# Homo sapiens NMRAL1 NmrA-like family domain-containing protein 1 (entries 1 to 193 of 387)

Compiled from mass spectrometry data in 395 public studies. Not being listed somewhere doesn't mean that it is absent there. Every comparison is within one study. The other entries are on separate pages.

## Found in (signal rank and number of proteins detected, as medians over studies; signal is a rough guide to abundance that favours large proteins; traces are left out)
- MFM223 and MDA-MB-231 cells  #100 of 6900 (1 study)
- endothelial colony forming cells  #1200 of 8300 (1 study)
- WM239A cells  #1700 of 7100 (1 study)
- SNU-C5 cells (Homo sapiens with Escherichia coli)  #2000 of 9100 (1 study)
- HL-60 cells  #1600 of 5400 (3 studies, 1500 to 3100)
- LNCaP cells  #1800 of 6300 (5 studies, 1200 to 2100)
- primary hepatocytes  #1700 of 5400 (2 studies, 1300 to 2100)
- SNU-C5 cells  #2100 of 8000 (1 study)
- CaOV3 cells  #1700 of 5000 (1 study)
- cervical squamous cell carcinoma cells  #1900 of 6300 (1 study)
- A431 cells  #2200 of 8000 (2 studies, 510 to 3900)
- NCI-H660 cells  #2400 of 9500 (1 study)
- SK-BR-3 cells  #1900 of 5600 (1 study)
- melanoma  #2200 of 7300 (1 study)
- LNCaP AI cells  #2200 of 6700 (1 study)
- stem cell-derived cerebral organoids  #2000 of 5600 (1 study)
- BT-474 cells  #2200 of 6100 (3 studies, 1300 to 2800)
- middle temporal gyrus  #1600 of 3200 (1 study)
- colorectal cancer organoids  #2200 of 6300 (2 studies, 1700 to 2700)
- GSC456 glioblastoma stem cells  #2300 of 7000 (1 study)
- nasal mucosa  #1800 of 4000 (1 study)
- RERF-LC-KJ cells  #1600 of 3300 (1 study)
- KURAMOCHI cells  #2000 of 5100 (1 study)
- tear fluid  #1600 of 3200 (2 studies, 1400 to 1900)
- LS1034 cells  #2600 of 7900 (1 study)
- SK-OV-3 cells  #2000 of 4800 (3 studies, 1800 to 3200)
- Ramos cells  #2400 of 6700 (2 studies, 1800 to 3000)
- prefrontal cortex  #2800 of 8500 (1 study)
- OVSAHO cells  #2100 of 5000 (1 study)
- LS180 cells  #3200 of 11000 (1 study)
- MCF7 and T47D cells  #2600 of 7400 (1 study)
- embryonic stem cells  #2900 of 9300 (2 studies, 2400 to 3500)
- sensorimotor cortex  #1700 of 3200 (1 study)
- 22Rv1 cells  #2500 of 6700 (3 studies, 1900 to 3500)
- prostate tumor orthograft (Homo sapiens with Mus musculus)  #1700 of 3000 (1 study)
- hepatocytes  #2000 of 4100 (5 studies, 1700 to 3300)
- articular chondrocytes  #2700 of 7200 (1 study)
- AsPC-1 cells  #2300 of 5300 (2 studies, 1900 to 2700)
- A549-ACE2 cells  #2500 of 6300 (1 study)
- MCF10A cells  #2700 of 7400 (3 studies, 1600 to 4500)
- A549 cells (Homo sapiens with Severe acute respiratory syndrome coronavirus 2)  #2400 of 6000 (2 studies, 2300 to 2600)
- prostate cancer cells  #3100 of 9600 (1 study)
- A549-ACE2 cells (Homo sapiens with Severe acute respiratory syndrome coronavirus 2)  #2600 of 6300 (1 study)
- A549 cells (Homo sapiens with Influenza A virus)  #3000 of 8600 (3 studies, 2800 to 4600)
- KM12C cells  #2700 of 6800 (1 study)
- cancer cell lines  #2800 of 7300 (1 study)
- ABC-1 cells  #1900 of 3300 (1 study)
- T24 cells  #2900 of 7700 (2 studies, 2800 to 3000)
- NCI-H929 cells  #3100 of 8500 (1 study)
- BT-20 cells  #2600 of 6000 (2 studies, 1800 to 3400)
- IGROV1 cells  #2400 of 5200 (1 study)
- liver spheroids  #2600 of 5900 (1 study)
- T47D cells  #2600 of 5700 (4 studies, 1500 to 3400)
- A2780 cells  #2900 of 7300 (3 studies, 2100 to 3400)
- SiHa cells (Homo sapiens with Human papillomavirus type 16)  #2200 of 3900 (1 study)
- lung endothelial cells  #3200 of 8500 (1 study)
- MOLT-4 cells  #2600 of 5600 (2 studies, 1900 to 3300)
- MRC-5 cells  #2700 of 5900 (1 study)
- skin organoid epidermis  #3000 of 7100 (1 study)
- SW1463 cells  #3300 of 8600 (1 study)
- MRC-5 cells (Homo sapiens with Simian adenovirus Y25 with Severe acute respiratory syndrome coronavirus 2)  #2700 of 5900 (1 study)
- pancreas  #2800 of 6400 (3 studies, 2800 to 4400)
- BT-549 cells  #3000 of 7200 (2 studies, 2700 to 3300)
- HK-2 cells (Homo sapiens with Severe acute respiratory syndrome coronavirus 2)  #2300 of 4300 (1 study)
- PC-3 cells  #3000 of 6900 (7 studies, 1600 to 3800)
- NIH:OVCAR-3 cells  #2500 of 4900 (1 study)
- KM12L4a cells  #2700 of 5600 (1 study)
- DLD-1 cells  #3400 of 8900 (3 studies, 3200 to 3700)
- HUVEC  #3300 of 8500 (3 studies, 3200 to 4700)
- RPMI-8226 cells  #2900 of 6200 (2 studies, 2600 to 3200)
- KM12SM cells  #3000 of 6700 (1 study)
- osteoblasts  #3100 of 7100 (1 study)
- HCC1937 cells  #2400 of 4100 (1 study)
- Jurkat cells  #3000 of 6700 (12 studies, middle half 2600 to 3300)
- prostate cancer organoids  #3100 of 7100 (1 study)
- KM12 cells  #2400 of 4300 (1 study)
- OCI-Ly1 cells  #3300 of 7900 (1 study)
- Kasumi-1 cells  #2600 of 5000 (2 studies, 2500 to 2800)
- A549 cells (Homo sapiens with Simian adenovirus Y25 with Severe acute respiratory syndrome coronavirus 2)  #3000 of 6400 (1 study)
- cultured cancer cells  #3400 of 8300 (1 study)
- blood outgrowth endothelial cells  #3400 of 8300 (1 study)
- T2 cells  #2600 of 4700 (1 study)
- bone marrow plasma cells  #2900 of 5900 (1 study)
- SD-1 cells  #2800 of 5700 (1 study)
- MV4-11 cells  #3100 of 6700 (5 studies, 1900 to 3400)
- LP-1 cells  #3400 of 8100 (1 study)
- cardiac endothelial cells  #3400 of 8400 (1 study)
- OECM-1 cells  #3100 of 6700 (1 study)
- VL-17A cells  #2900 of 6100 (1 study)
- mobilized peripheral blood CD34+ cells  #3400 of 8300 (1 study)
- MCF-7 cells  #3200 of 7000 (16 studies, middle half 2600 to 3400)
- breast tumor  #2600 of 4900 (3 studies, 2400 to 3100)
- OE33 cells  #2800 of 5500 (1 study)
- iPSC-derived myoblasts  #2900 of 5700 (1 study)
- Huh7 cells  #3200 of 7200 (3 studies, 3200 to 6800)
- cartilage chondrocytes  #2100 of 3100 (1 study)
- SCC13 cells  #2500 of 4400 (1 study)
- Ishikawa cells  #2800 of 5400 (2 studies, 2600 to 3000)
- lymphoma cell lines  #3700 of 9100 (1 study)
- H441 cells  #3400 of 7700 (2 studies, 3200 to 3600)
- kidney endothelial cells  #3600 of 8500 (1 study)
- kidney tubulointerstitium  #3200 of 6800 (1 study)
- Calu-3 cells (Homo sapiens with Severe acute respiratory syndrome coronavirus 2)  #3400 of 7400 (3 studies, 3200 to 5000)
- Merkel cell carcinoma xenograft tumor (Homo sapiens with Mus musculus)  #4000 of 11000 (1 study)
- ovarian clear cell carcinoma cells  #3100 of 6100 (1 study)
- IMR-90 cells  #3400 of 7500 (1 study)
- RCC4 cells  #3100 of 6300 (1 study)
- lung  #3900 of 9800 (2 studies, 3500 to 4200)
- GP2d cells  #3100 of 6200 (1 study)
- sperm  #2800 of 5000 (3 studies, 2100 to 3100)
- liver endothelial cells  #3600 of 8400 (1 study)
- exocrine pancreas  #3000 of 5800 (2 studies, 2100 to 3900)
- synovial membrane  #3300 of 7000 (1 study)
- SW480 cells  #3600 of 8200 (4 studies, 2900 to 4600)
- SUM159PT cells  #3000 of 5600 (2 studies, 2400 to 3500)
- hippocampus  #2700 of 4700 (2 studies, 2400 to 3100)
- hepatocyte spheroids  #2400 of 3700 (1 study)
- Panc-1 cells  #3300 of 6600 (5 studies, 2200 to 4300)
- liver  #2800 of 4900 (12 studies, middle half 2700 to 3200)
- LM3 cells  #3000 of 5300 (1 study)
- ES-2 cells  #2800 of 4800 (1 study)
- transplanted colon organoids  #2800 of 4700 (1 study)
- dermal lymphatic endothelial cells  #2800 of 4600 (1 study)
- stem cell-derived islets  #2800 of 4700 (1 study)
- H460 cells  #3300 of 6500 (1 study)
- U-87 MG cells  #3600 of 7400 (1 study)
- luminal progenitor cells  #3200 of 5800 (1 study)
- brain endothelial cells  #3800 of 8500 (1 study)
- MDA-MB-415 cells  #2600 of 4000 (1 study)
- lung microvascular endothelial cells  #2800 of 4600 (1 study)
- MDA-MB-231-LM2 cells  #3100 of 5600 (1 study)
- entorhinal cortex  #2900 of 4800 (1 study)
- craniopharyngioma  #3000 of 5300 (1 study)
- HCT116 cells  #3400 of 6700 (15 studies, middle half 3000 to 3800)
- A549 cells (Homo sapiens with Influenza B virus)  #3000 of 5300 (1 study)
- breast  #3400 of 6600 (2 studies, 3100 to 3600)
- HaCaT cells (Homo sapiens with Human alphaherpesvirus 1)  #3400 of 6600 (1 study)
- JJN-3 cells  #3900 of 8400 (1 study)
- MM6 cells  #3200 of 5900 (1 study)
- CA1 region of hippocampus  #3100 of 5300 (1 study)
- osteosarcoma cells  #3500 of 7100 (1 study)
- mammary xenograft tumor (Homo sapiens with Mus musculus)  #3800 of 8100 (1 study)
- substantia nigra  #3000 of 5000 (2 studies, 2700 to 3300)
- A549 cells  #3600 of 7400 (14 studies, middle half 3300 to 4000)
- MEL202 R625G-DEG cells  #3700 of 7900 (1 study)
- Mono-Mac-6 cells  #3300 of 6000 (1 study)
- skin  #3100 of 5300 (2 studies, 2900 to 3200)
- K562 cells  #3600 of 7100 (13 studies, middle half 3100 to 3900)
- bronchoalveolar lavage fluid  #2900 of 4600 (1 study)
- SCaBER cells  #3100 of 5400 (1 study)
- HFFF2 cells (Homo sapiens with Human betaherpesvirus 5)  #3500 of 6800 (1 study)
- EA.hy926 cells  #3800 of 7900 (2 studies, 3400 to 4200)
- monocyte-derived macrophages  #3300 of 5800 (1 study)
- renal proximal tubular epithelial cells (Homo sapiens with BK polyomavirus)  #3800 of 7500 (1 study)
- SKM-1 cells  #3400 of 6000 (1 study)
- brain  #3100 of 5100 (1 study)
- intestinal epithelial cell monolayers  #3200 of 5500 (1 study)
- kidney  #2900 of 4500 (1 study)
- induced pluripotent stem cells  #3900 of 7900 (10 studies, middle half 3500 to 4200)
- low-grade serous ovarian carcinoma cell lines  #3200 of 5500 (1 study)
- EBC-1 cells  #3700 of 7100 (1 study)
- HT-29 cells  #4000 of 8300 (4 studies, 2700 to 4500)
- kidney tubular epithelial cells  #4200 of 9200 (1 study)
- WaGa cells (Homo sapiens with Merkel cell polyomavirus)  #2800 of 4000 (1 study)
- temporal cortex  #3100 of 4800 (2 studies, 2900 to 3300)
- liver metastasis  #3700 of 7000 (1 study)
- RS4;11 cells  #3400 of 5800 (1 study)
- lung adenocarcinoma cells  #3700 of 7100 (2 studies, 3600 to 3800)
- SKOV3-IP1 cells  #3500 of 6300 (1 study)
- colon organoids  #3800 of 7500 (1 study)
- renal proximal tubular epithelial cells  #3800 of 7500 (1 study)
- Capan-2 cells  #3100 of 4900 (1 study)
- BLM cells  #3900 of 7700 (1 study)
- white matter  #3200 of 5200 (2 studies, 2400 to 4100)
- HFFF2 cells  #3600 of 6700 (1 study)
- placenta barrier model  #3700 of 7000 (1 study)
- SK-MEL-2 cells  #4000 of 8000 (1 study)
- perirhinal cortex  #3100 of 4900 (1 study)
- HMy2.C1R cells  #4000 of 7700 (1 study)
- PLB-985 cells  #3500 of 5900 (1 study)
- NCI-H1975 cells  #4000 of 7900 (1 study)
- cerebral cortex  #3400 of 5600 (3 studies, 2900 to 4100)
- HCT-15 cells  #3300 of 5400 (1 study)
- HT-1080 cells  #3800 of 6900 (2 studies, 2300 to 5200)
- H1299 cells  #3900 of 7500 (2 studies, 3600 to 4300)
- nasal epithelium ALI culture  #3000 of 4300 (1 study)
- MDA-MB-231 cells  #3700 of 6500 (12 studies, middle half 2800 to 4100)
- giant cell tumor of bone cells  #3800 of 7000 (1 study)
- differentiated neural progenitor cells  #3500 of 5900 (1 study)
- LX-2 cells  #3900 of 7300 (2 studies, 3500 to 4200)
- bone marrow mesenchymal stem cells  #3800 of 7100 (1 study)
- medulloblastoma  #4100 of 8200 (1 study)
- UT-7 cells  #3500 of 5900 (1 study)